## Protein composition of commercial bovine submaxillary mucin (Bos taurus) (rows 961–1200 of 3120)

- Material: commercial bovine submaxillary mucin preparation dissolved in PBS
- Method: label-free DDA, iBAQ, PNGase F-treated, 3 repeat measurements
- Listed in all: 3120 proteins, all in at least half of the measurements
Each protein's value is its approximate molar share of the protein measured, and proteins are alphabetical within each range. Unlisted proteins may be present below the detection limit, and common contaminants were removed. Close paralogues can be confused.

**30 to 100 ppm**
gene,description
A1BG,Alpha-1B-glycoprotein
A4IFA8,UPF0696 protein C11orf68 homolog
AADAT,"Kynurenine/alpha-aminoadipate aminotransferase, mitochondrial"
ABAT,"4-aminobutyrate aminotransferase, mitochondrial"
ACADM,"Medium-chain specific acyl-CoA dehydrogenase, mitochondrial"
ACADS,"Short-chain specific acyl-CoA dehydrogenase, mitochondrial"
ACAT1,"Acetyl-CoA acetyltransferase, mitochondrial"
ACTR1A,Actin related protein 1A
ADD1,Adducin 1
ADSS1,Adenylosuccinate synthetase isozyme 1
AEBP1,AE binding protein 1
AGL,Glycogen debranching enzyme
AHCYL1,Adenosylhomocysteinase like 1
AIMP2,Aminoacyl tRNA synthase complex-interacting multifunctional protein 2
AKR1B1,Aldo-keto reductase family 1 member B1
AP1G1,AP-1 complex subunit gamma
AP2A1,AP-2 complex subunit alpha
AP2A2,AP-2 complex subunit alpha-2
APEH,Acylamino-acid-releasing enzyme
ARL2,ADP-ribosylation factor-like protein 2
ARL2BP,ADP-ribosylation factor-like protein 2-binding protein
ARMCX3,Armadillo repeat containing X-linked 3
ARPC1A,Actin-related protein 2/3 complex subunit 1A
ARRB1,Beta-arrestin-1
ASPN,Asporin
ATP5F1D,"ATP synthase F(1) complex subunit delta, mitochondrial"
ATP6V1E1,V-type proton ATPase subunit E 1
BCAT2,"Branched-chain-amino-acid aminotransferase, mitochondrial"
BSP30C,"BPI fold containing family A, member 2C"
CALD1,L-caldesmon
CANX,Calnexin
CAPRIN1,Caprin-1
CASK,CASK protein
CASP6,Caspase-6
CBS,Cystathionine beta-synthase
CCAR2,Cell cycle and apoptosis regulator 2
CCDC43,Coiled-coil domain-containing protein 43
CD2AP,CD2 associated protein
CDK5RAP3,CDK5 regulatory subunit associated protein 3
CFDP2,Craniofacial development protein 2
CKAP4,Cytoskeleton associated protein 4
CKM,Creatine kinase M-type
CLIC2,Chloride intracellular channel 2
COL14A1,Collagen type XIV alpha 1 chain
COMT,Catechol O-methyltransferase
COPS5,COP9 signalosome subunit 5
COPS8,COP9 signalosome complex subunit 8
CRABP1,Cellular retinoic acid-binding protein 1
CSNK2A1,Casein kinase II subunit alpha
CTH,Cystathionine gamma-lyase
CTSB,Cathepsin B
CTSZ,Cathepsin Z
CUL2,Cullin 2
CUL4A,Cullin 4A
CUL5,Cullin 5
CYP20A1,Cytochrome P450 20A1
DARS1,"Aspartate--tRNA ligase, cytoplasmic"
DBNL,Drebrin-like protein
DDB1,DNA damage-binding protein 1
DGUOK,Deoxyguanosine kinase isoform a
DKFZp686F02235,RNA-binding protein 47
DLD,"Dihydrolipoyl dehydrogenase, mitochondrial"
DNM1L,Dynamin-1-like protein
DSG2,Desmoglein 2
DSP,Desmoplakin
DUSP3,Dual specificity protein phosphatase
EEA1,Early endosome antigen 1
EFHD2,EF-hand domain-containing protein D2
EIF1,Eukaryotic translation initiation factor 1
EIF2B1,Translation initiation factor eIF2B subunit alpha
EIF2B2,Translation initiation factor eIF2B subunit beta
ESYT1,Extended synaptotagmin 1
F13A1,Coagulation factor XIII A chain
F9,Coagulation factor IX
FAHD2B/FAHD2A,"Oxaloacetate tautomerase FAHD2B, mitochondrial"
FAM3C,Protein FAM3C
FARSB,Phenylalanine--tRNA ligase beta subunit
FBN1,Fibrillin-1
FLII,FLII actin remodeling protein
FLJ20699,Tetratricopeptide repeat protein 38
FNTB,Protein farnesyltransferase subunit beta
G3N0S9,Sushi domain-containing protein
GALK2,Galactokinase 2
GDA,Guanine deaminase
GET4,Golgi to ER traffic protein 4 homolog
GLB1,Beta-galactosidase
GLUL,Glutamine synthetase
GOLT1B,Vesicle transport protein GOT1B
GPX3,Glutathione peroxidase 3
GPX4,Phospholipid hydroperoxide glutathione peroxidase
GRHPR,Glyoxylate and hydroxypyruvate reductase
HDAC10,Histone deacetylase 10
HDAC2,Histone deacetylase 2
HDDC2,5'-deoxynucleotidase HDDC2
HDHD3,Haloacid dehalogenase-like hydrolase domain-containing protein 3
HDHD5,Haloacid dehalogenase like hydrolase domain containing 5
HEBP2,Heme binding protein 2
HEXB,Beta-hexosaminidase
HMGCS1,Hydroxymethylglutaryl-CoA synthase
HMOX2,Heme oxygenase (biliverdin-producing)
HNRNPH3,Heteroous nuclear ribonucleoprotein H3
HNRNPR,Heteroous nuclear ribonucleoprotein R
HNRPC,Heterogeneous nuclear ribonucleoprotein C (C1/C2)
HSPBP1,"HSPA (Heat shock 70kDa) binding protein, cytoplasmic cochaperone 1"
IDH3A,"Isocitrate dehydrogenase [NAD] subunit alpha, mitochondrial"
ILF3,Interleukin enhancer binding factor 3
ISOC2,Isochorismatase domain-containing protein 2
IVD,"Isovaleryl-CoA dehydrogenase, mitochondrial"
KCTD14,Potassium channel tetramerization domain containing 14
KHDRBS1,"KH RNA binding domain containing, signal transduction associated 1"
KLK1,Glandular kallikrein
KRAS,"KRAS proto-onco, GTPase"
KTN1,Kinectin 1
LAMC1,Laminin subunit gamma 1
LANCL2,LANCL2 protein
LASP1,LIM and SH3 domain protein 1
LGALSL,Galectin
LMNA,Lamin A/C
LOC506828,Pregnancy zone protein
LOC513329,Lipocln_cytosolic_FA-bd_dom domain-containing protein
LOC515358,Malignant T-cell-amplified sequence
LOC768255,AIG1-type G domain-containing protein
LRBA,LPS responsive beige-like anchor protein
LRRC59,Leucine-rich repeat-containing protein 59
LSM1,U6 snRNA-associated Sm-like protein LSm1
LXN,Latexin
MAP2K1,MAP2K1 protein
MAPRE2,Microtubule-associated protein RP/EB family member 2
ME2,Malic enzyme
MIEN1,Migration and invasion enhancer 1
MINDY1,Ubiquitin carboxyl-terminal hydrolase MINDY-1
MOB1B,MOB kinase activator 1B
MOB2,MOB kinase activator 2
MSI2,Musashi RNA binding protein 2
MYG1,MYG1 exonuclease
MYL12B/MYL9,Myosin regulatory light chain 12B
MZB1,Marginal zone B- and B1-cell-specific protein
NAGLU,N-acetyl-alpha-glucosaminidase
NID1,NID1 protein
NONO,Non-POU domain containing octamer binding
NPLOC4,"NPL4 homolog, ubiquitin recognition factor"
NUDT3,Diphosphoinositol polyphosphate phosphohydrolase 1
NXN,Nucleoredoxin
OARD1,ADP-ribose glycohydrolase OARD1
OGA,O-GlcNAcase
OSBP,Oxysterol-binding protein
PAICS,Phosphoribosylaminoimidazole carboxylase
PFDN2,Prefoldin subunit 2
PGM2L1,PGM2L1 protein
PGM5,PGM5 protein
PICALM,Phosphatidylinositol binding clathrin assembly protein
PITHD1,MGC159500 protein
PLAA,PLAA protein
PLS3,Plastin-3
PNPO,Pyridoxine-5'-phosphate oxidase
POSTN,Periostin
PPIL1,Peptidyl-prolyl cis-trans isomerase-like 1
PPP1CA,Serine/threonine-protein phosphatase PP1-alpha catalytic subunit
PPP2R5E,Serine/threonine-protein phosphatase 2A 56 kDa regulatory subunit epsilon isoform
PPP3CB,Serine/threonine-protein phosphatase
PPP5C,Serine/threonine-protein phosphatase
PRMT5,Protein arginine N-methyltransferase 5
PSMB9,Proteasome subunit beta type-9
PSMD4,26S proteasome non-ATPase regulatory subunit 4
PTP4A2,PTP4A2 protein
PUF60,Poly(U)-binding-splicing factor PUF60
PYROXD2,Pyridine nucleotide-disulfide oxidoreductase domain-containing protein 2
RAB21,Ras-related protein Rab-21
RAB5B,"RAB5B, member RAS onco family"
RABGGTA,Geranylgeranyl transferase type-2 subunit alpha
RAE1,mRNA export factor
RANGAP1,Ran GTPase activating protein 1
RAP1GDS1,Rap1 GTPase-GDP dissociation stimulator 1
RBM8A,RNA-binding protein 8A
RCN1,Reticulocalbin 1
RPA2,Replication protein A2
RPL26,Large ribosomal subunit protein uL24
RPS10,Small ribosomal subunit protein eS10
RRBP1,Ribosome binding protein 1
RTN4,Reticulon
RUVBL1,RuvB-like helicase
SAE1,SUMO-activating enzyme subunit 1
SCIN,Scinderin
SDHA,"Succinate dehydrogenase [ubiquinone] flavoprotein subunit, mitochondrial"
SEC16A,Protein transport protein sec16
SEC23A,Protein transport protein Sec23A
SEC24C,"SEC24 homolog C, COPII coat complex component"
SEPTIN9,Septin 9
SERPINA3-8,Serpin A3-8
SERPING1,Factor XIIa inhibitor
SKIC8,Superkiller complex protein 8
SND1,Staphylococcal nuclease domain-containing protein 1
SNRPD1,Small nuclear ribonucleoprotein Sm D1
SNX2,Sorting nexin-2
SNX9,Sorting nexin
SORD,Sorbitol dehydrogenase
SPRYD4,SPRY domain containing 4
SRP14,Signal recognition particle 14 kDa protein
SRP54,Signal recognition particle subunit SRP54
SRP72,Signal recognition particle subunit SRP72
SRSF7,Serine/arginine-rich splicing factor 7
SUMO1,Small ubiquitin-related modifier 1
SYNGR2,Synaptogyrin-2
TANGO2,Transport and Golgi organization protein 2 homolog
TBCA,Tubulin-specific chaperone A
TCP1,T-complex protein 1 subunit alpha
TIMP2,Metalloproteinase inhibitor 2
TIPRL,TIP41-like protein
TNPO1,Transportin-1
TPM4,Tropomyosin 4
TPMT,Thiopurine S-methyltransferase
TPP1,Tripeptidyl-peptidase 1
TRAPPC3,Trafficking protein particle complex subunit
TSNAX,Translin associated factor X
TSPAN13,Tetraspanin-13
TUBA1D/TUBA3,Tubulin alpha-1D chain
TXNDC12,Thioredoxin domain-containing protein 12
UBA3,NEDD8-activating enzyme E1 catalytic subunit
UBE2G1,UBE2G1 protein
UBE2H,Ubiquitin-conjugating enzyme E2 H
UBE2Z,Ubiquitin conjugating enzyme E2 Z
UBE4B,Ubiquitination factor E4B
UBLCP1,Ubiquitin-like domain-containing CTD phosphatase 1
UBXN4,UBX domain-containing protein 4
UCHL1,Ubiquitin carboxyl-terminal hydrolase isozyme L1
UFD1,Ubiquitin fusion degradation 1 like
UGDH,UDP-glucose 6-dehydrogenase
UNC45A,UNC45A protein
USP14,Ubiquitin carboxyl-terminal hydrolase 14
USP39,USP39 protein
USP5,Ubiquitin carboxyl-terminal hydrolase
USP7,Ubiquitin carboxyl-terminal hydrolase 7
VAPA,Vesicle-associated membrane protein-associated protein A
VMO1,Vitelline membrane outer layer 1 homolog
VPS26A,Vacuolar protein sorting-associated protein 26A
VPS37B,VPS37B protein
VTA1,Vacuolar protein sorting-associated protein VTA1 homolog
WDR77,Methylosome protein WDR77
XPOT,Exportin-T
YKT6,Synaptobrevin homolog YKT6